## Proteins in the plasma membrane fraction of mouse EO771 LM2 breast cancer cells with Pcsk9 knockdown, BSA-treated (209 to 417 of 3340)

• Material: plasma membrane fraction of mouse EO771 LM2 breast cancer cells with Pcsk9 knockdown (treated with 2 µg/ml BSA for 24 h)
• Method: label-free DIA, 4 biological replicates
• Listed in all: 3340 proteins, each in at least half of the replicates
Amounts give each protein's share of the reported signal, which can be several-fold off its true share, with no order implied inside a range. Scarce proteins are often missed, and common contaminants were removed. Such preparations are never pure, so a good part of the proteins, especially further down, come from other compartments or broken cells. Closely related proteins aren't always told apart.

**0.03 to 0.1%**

| gene | protein name |
| --- | --- |
| Aars1 | Alanine--tRNA ligase, cytoplasmic |
| Abcb6 | ATP-binding cassette sub-family B member 6 |
| Abcc1 | Multidrug resistance-associated protein 1 |
| Abcc4 | ATP-binding cassette sub-family C member 4 |
| Ahcy | Adenosylhomocysteinase |
| Ahcyl2 | Putative adenosylhomocysteinase 3 |
| Ahnak2 | AHNAK nucleoprotein 2 |
| Anp32a | Acidic leucine-rich nuclear phosphoprotein 32 family member A |
| Anxa4 | Annexin A4 |
| Ap2a2 | AP-2 complex subunit alpha-2 |
| Aplp2 | Amyloid-like protein 2 |
| Arl8b | ADP-ribosylation factor-like protein 8B |
| Arpc1b | Actin-related protein 2/3 complex subunit 1B |
| Arpc3 | Actin-related protein 2/3 complex subunit 3 |
| Asns | Asparagine synthetase [glutamine-hydrolyzing] |
| Atic | Bifunctional purine biosynthesis protein ATIC |
| Atp2a2 | Sarcoplasmic/endoplasmic reticulum calcium ATPase 2 |
| Atp2b4 | Plasma membrane calcium-transporting ATPase 4 |
| Atp5po | ATP synthase peripheral stalk subunit OSCP, mitochondrial |
| Atp6v0d1 | V-type proton ATPase subunit d 1 |
| Atxn10 | Ataxin-10 |
| Bcap31 | B-cell receptor-associated protein 31 |
| Bub1 | Mitotic checkpoint serine/threonine-protein kinase BUB1 |
| Cald1 | Caldesmon 1 |
| Cand1 | Cullin-associated NEDD8-dissociated protein 1 |
| Capza1 | F-actin-capping protein subunit alpha |
| Capza2 | F-actin-capping protein subunit alpha-2 |
| Cavin3 | Caveolae-associated protein 3 |
| Cct6a | T-complex protein 1 subunit zeta |
| Cd151 | CD151 antigen |
| Cd47 | Leukocyte surface antigen CD47 |
| Cdk1 | Cyclin-dependent kinase 1 |
| Ckap4 | Cytoskeleton-associated protein 4 |
| Clic1 | Chloride intracellular channel protein 1 |
| Cnn3 | Calponin-3 |
| Dag1 | Dystroglycan 1 |
| Ddx5 | Probable ATP-dependent RNA helicase DDX5 |
| Dnaja1 | DnaJ homolog subfamily A member 1 |
| Dnaja2 | DnaJ homolog subfamily A member 2 |
| Dync1h1 | Cytoplasmic dynein 1 heavy chain 1 |
| Eef1b | Elongation factor 1-beta |
| Efr3a | Protein EFR3 homolog A |
| Eftud2 | 116 kDa U5 small nuclear ribonucleoprotein component |
| Eif2s1 | Eukaryotic translation initiation factor 2 subunit 1 |
| Eif4a3 | Eukaryotic initiation factor 4A-III |
| Eif5a | Eukaryotic translation initiation factor 5A-1 |
| Elob | Elongin-B |
| Eng | Endoglin |
| Entpd2 | Ectonucleoside triphosphate diphosphohydrolase 2 |
| Ephb4 | Ephrin type-B receptor 4 |
| Esd | S-formylglutathione hydrolase |
| Fcho2 | F-BAR domain only protein 2 |
| Fkbp4 | Peptidyl-prolyl cis-trans isomerase FKBP4 |
| Flnb | Filamin-B |
| Flnc | Filamin-C |
| Fscn1 | Fascin |
| Glmp | Glycosylated lysosomal membrane protein |
| Gna13 | Guanine nucleotide-binding protein subunit alpha-13 |
| Gnb4 | Guanine nucleotide-binding protein subunit beta-4 |
| Gng10 | Guanine nucleotide-binding protein G(I)/G(S)/G(O) subunit gamma-10 |
| H2bc7/H2bc3/H2bc12/… | Histone H2B type 1-F/J/L |
| Hnrnpa2b1 | Heterogeneous nuclear ribonucleoproteins A2/B1 |
| Hnrnpa3 | Heterogeneous nuclear ribonucleoprotein A3 |
| Hspa4l | Heat shock 70 kDa protein 4L |
| Hspa9 | Stress-70 protein, mitochondrial |
| Hsph1 | Heat shock protein 105 kDa |
| Ipo5 | Importin-5 |
| Ist1 | IST1 homolog |
| Itga3 | Integrin alpha-3 |
| Jak1 | Tyrosine-protein kinase |
| Kirrel1 | Kin of IRRE-like protein 1 |
| Kpna2 | Importin subunit alpha-1 |
| Kpnb1 | Importin subunit beta-1 |
| Lamtor2 | Ragulator complex protein LAMTOR2 |
| Lamtor5 | Ragulator complex protein LAMTOR5 |
| Lasp1 | LIM and SH3 domain protein 1 |
| Ldlr | Low-density lipoprotein receptor |
| Lgals9 | Galectin-9 |
| Lin7c | Protein lin-7 homolog C |
| Lnpep | Leucyl-cystinyl aminopeptidase |
| Lrrc59 | Leucine-rich repeat-containing protein 59 |
| Ly75 | Lymphocyte antigen 75 |
| M6pr | Cation-dependent mannose-6-phosphate receptor |
| Marcksl1 | MARCKS-related protein |
| Mdh1 | Malate dehydrogenase, cytoplasmic |
| Mfge8 | Lactadherin |
| Mif | Macrophage migration inhibitory factor |
| Mpp1 | 55 kDa erythrocyte membrane protein |
| Mtdh | Protein LYRIC |
| Mthfd1 | C-1-tetrahydrofolate synthase, cytoplasmic |
| Mybbp1a | Myb-binding protein 1A |
| Naca | Nascent polypeptide-associated complex subunit alpha, muscle-specific form |
| Nap1l1 | Nucleosome assembly protein 1-like 1 |
| Napa | Alpha-soluble NSF attachment protein |
| Ncstn | Nicastrin |
| Ndrg1 | Protein NDRG1 |
| Nherf1 | Na(+)/H(+) exchange regulatory cofactor NHE-RF1 |
| Niban1 | Protein Niban 1 |
| Niban2 | Protein Niban 2 |
| Nras | GTPase NRas |
| Nudc | Nuclear migration protein nudC |
| P4hb | Protein disulfide-isomerase |
| Pa2g4 | Proliferation-associated protein 2G4 |
| Pabpc1 | Polyadenylate-binding protein 1 |
| Pacsin2 | Protein kinase C and casein kinase substrate in neurons protein 2 |
| Pals2 | Protein PALS2 |
| Parp1 | Poly [ADP-ribose] polymerase |
| Pcbp1 | Poly(rC)-binding protein 1 |
| Pdcd6ip | Programmed cell death 6-interacting protein |
| Pdlim1 | PDZ and LIM domain protein 1 |
| Pebp1 | Phosphatidylethanolamine-binding protein 1 |
| Pfkp | ATP-dependent 6-phosphofructokinase, platelet type |
| Pgd | 6-phosphogluconate dehydrogenase, decarboxylating |
| Plxnb2 | Plexin-B2 |
| Ppib | Peptidyl-prolyl cis-trans isomerase B |
| Ppp1ca | Serine/threonine-protein phosphatase PP1-alpha catalytic subunit |
| Ppp2r1a | Serine/threonine-protein phosphatase 2A 65 kDa regulatory subunit A alpha isoform |
| Prdx2 | Peroxiredoxin-2 |
| Prdx6 | Peroxiredoxin-6 |
| Prkcsh | Glucosidase 2 subunit beta |
| Psat1 | Phosphoserine aminotransferase |
| Psma5 | Proteasome subunit alpha type-5 |
| Psmc2 | 26S proteasome regulatory subunit 7 |
| Ptges3 | Prostaglandin E synthase 3 |
| Ptgfrn | Prostaglandin F2 receptor negative regulator |
| Pttg1ip | Pituitary tumor-transforming gene 1 protein-interacting protein |
| Rab10 | Ras-related protein Rab-10 |
| Rab18 | Ras-related protein Rab-18 |
| Rab2a | Ras-related protein Rab-2A |
| Rala | Ras-related protein Ral-A |
| Ran | GTP-binding nuclear protein Ran |
| Rangap1 | Ran GTPase-activating protein 1 |
| Rap1b | Ras-related protein Rap-1b |
| Rhoa | Transforming protein RhoA |
| Rhob | Rho-related GTP-binding protein RhoB |
| Rhoc | Rho-related GTP-binding protein RhoC |
| Rnh1 | Ribonuclease inhibitor |
| Rpl10 | Large ribosomal subunit protein uL16 |
| Rpl10a | Ribosomal protein |
| Rpl11 | Large ribosomal subunit protein uL5 |
| Rpl12 | Large ribosomal subunit protein uL11 |
| Rpl13a | Large ribosomal subunit protein uL13 |
| Rpl15 | Large ribosomal subunit protein eL15 |
| Rpl17 | Large ribosomal subunit protein uL22 |
| Rpl18a | Large ribosomal subunit protein eL20 |
| Rpl19 | Large ribosomal subunit protein eL19 |
| Rpl22 | Large ribosomal subunit protein eL22 |
| Rpl23a | Large ribosomal subunit protein uL23 |
| Rpl24 | Large ribosomal subunit protein eL24 |
| Rpl27 | Large ribosomal subunit protein eL27 |
| Rpl3 | Large ribosomal subunit protein uL3 |
| Rpl31 | Large ribosomal subunit protein eL31 |
| Rpl32 | Large ribosomal subunit protein eL32 |
| Rpl34 | Large ribosomal subunit protein eL34 |
| Rpl36 | Large ribosomal subunit protein eL36 |
| Rpl36a | Large ribosomal subunit protein eL42 |
| Rpl5 | Large ribosomal subunit protein uL18 |
| Rpl7a | Large ribosomal subunit protein eL8 |
| Rpl9 | Large ribosomal subunit protein uL6 |
| Rplp0 | Large ribosomal subunit protein uL10 |
| Rps11 | Small ribosomal subunit protein uS17 |
| Rps13 | Small ribosomal subunit protein uS15 |
| Rps16 | Small ribosomal subunit protein uS9 |
| Rps17 | Small ribosomal subunit protein eS17 |
| Rps19 | Small ribosomal subunit protein eS19 |
| Rps21 | Small ribosomal subunit protein eS21 |
| Rps27l | Small ribosomal subunit protein eS27-like |
| Rps3a | Small ribosomal subunit protein eS1 |
| Rps5 | Small ribosomal subunit protein uS7 |
| Rps6 | Small ribosomal subunit protein eS6 |
| Rps7 | Small ribosomal subunit protein eS7 |
| Rps9 | Small ribosomal subunit protein uS4 |
| Rras2 | Ras-related protein R-Ras2 |
| Rtn3 | Reticulon-3 |
| Ruvbl2 | RuvB-like 2 |
| Sdcbp | Syntenin-1 |
| Septin7 | Septin-7 |
| Septin9 | Septin-9 |
| Serbp1 | SERPINE1 mRNA-binding protein 1 |
| Serinc1 | Serine incorporator 1 |
| Sh3bgrl3 | SH3 domain-binding glutamic acid-rich-like protein 3 |
| Sh3bp1 | SH3 domain-binding protein 1 |
| Slc12a7 | Solute carrier family 12 member 7 |
| Slc1a4 | Neutral amino acid transporter A |
| Slc1a5 | Amino acid transporter |
| Snx3 | Sorting nexin-3 |
| Snx9 | Sorting nexin-9 |
| Sptbn1 | Spectrin beta chain, non-erythrocytic 1 |
| Sqstm1 | Sequestosome-1 |
| Ssr1 | Translocon-associated protein subunit alpha |
| Steap3 | Metalloreductase STEAP3 |
| Stx7 | Syntaxin-7 |
| Sub1 | Activated RNA polymerase II transcriptional coactivator p15 |
| Surf4 | Surfeit locus protein 4 |
| Syngr2 | Synaptogyrin-2 |
| Tjp1 | Tight junction protein ZO-1 |
| Tkt | Transketolase |
| Tln2 | Talin-2 |
| Tmem59 | Transmembrane protein 59 |
| Tpd52l2 | Tumor protein D54 |
| Tpm4 | Tropomyosin alpha-4 chain |
| Ube2k | Ubiquitin-conjugating enzyme E2 K |
| Ubtd2 | Ubiquitin domain-containing protein 2 |
| Utrn | Utrophin |
| Vapa | Vesicle-associated membrane protein-associated protein A |
| Vat1 | Synaptic vesicle membrane protein VAT-1 homolog |
| Vdac2 | Non-selective voltage-gated ion channel VDAC2 |
| Ybx1 | Y-box-binding protein 1 |
| Yes1 | Tyrosine-protein kinase Yes |